# RPS14, Small ribosomal subunit protein uS11 in Chlamydomonas reinhardtii

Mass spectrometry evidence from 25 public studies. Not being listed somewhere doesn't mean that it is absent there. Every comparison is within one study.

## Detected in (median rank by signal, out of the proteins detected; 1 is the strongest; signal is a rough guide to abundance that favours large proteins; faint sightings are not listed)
cultured cells  no. 120 of 2300 (21 studies, middle half 100 to 180)

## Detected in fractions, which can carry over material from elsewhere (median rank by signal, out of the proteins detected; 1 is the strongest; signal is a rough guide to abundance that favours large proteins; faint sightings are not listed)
cultured cells, thylakoids  no. 190 of 2200 (1 study)
cultured cells, nucleus  no. 89 of 460 (1 study)
cultured cells, membranes  no. 190 of 1800 (1 study)
cultured cells, extracellular vesicles  no. 400 of 1400 (1 study)